== Oryza sativa ACLA-2 (ATP-citrate synthase alpha chain protein 2) [Q2QZ86] ==

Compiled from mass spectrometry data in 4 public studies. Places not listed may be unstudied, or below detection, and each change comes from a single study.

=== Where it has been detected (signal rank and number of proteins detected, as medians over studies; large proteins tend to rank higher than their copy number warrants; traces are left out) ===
  leaf  no. 760 of 6800 (4 studies, 380 to 3600)
  leaf (Oryza sativa with Magnaporthe oryzae)  no. 490 of 2300 (1 study)
  seed  no. 940 of 6000 (1 study)

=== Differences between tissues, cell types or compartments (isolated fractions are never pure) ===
  seed vs leaf [Oryza sativa]: 2.1× lower (n=3)